Title: Danio rerio ezrb (Ezrin)

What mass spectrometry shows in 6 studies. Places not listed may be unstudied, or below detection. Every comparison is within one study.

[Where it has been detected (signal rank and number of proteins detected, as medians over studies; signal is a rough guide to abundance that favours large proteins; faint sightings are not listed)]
sperm [no. 270 of 4700 (1 study)]
PAC2 cells [no. 860 of 6400 (1 study)]
liver [no. 1400 of 5200 (1 study)]
ventricle [no. 1600 of 5000 (1 study)]
atrium [no. 1700 of 5300 (1 study)]
eye [no. 1300 of 2700 (1 study)]
larval trunk [no. 2200 of 5700 (1 study)]

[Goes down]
zebrafish PAC2 embryonic cell line cultured cells | day 14 (stationary phase) vs day 8 (exponential phase) | 1.6x (n=4)
zebrafish PAC2 embryonic cell line cultured cells | day 28 (late stationary phase) vs day 4 (early exponential phase) | 2.1x (n=3)
zebrafish PAC2 embryonic cell line cultured cells | day 18 (early stationary phase) vs day 7 (mid-exponential phase) | 2x (n=3)